## LOC_Os03g21490 (ATP-dependent transporter ycf16, putative, expressed), Oryza sativa

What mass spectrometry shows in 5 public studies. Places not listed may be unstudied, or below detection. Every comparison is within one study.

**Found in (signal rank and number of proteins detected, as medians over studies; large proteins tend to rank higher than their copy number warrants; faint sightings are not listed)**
* leaf  rank 370 of 2900 (3 studies, 200 to 2600)
* leaf (Oryza sativa with Magnaporthe oryzae)  rank 630 of 2300 (1 study)
* anther  rank 1300 of 2000 (1 study)
* shoot (Oryza sativa with Rhizoctonia solani)  rank 2000 of 4300 (1 study)
* shoot  rank 2300 of 4300 (1 study)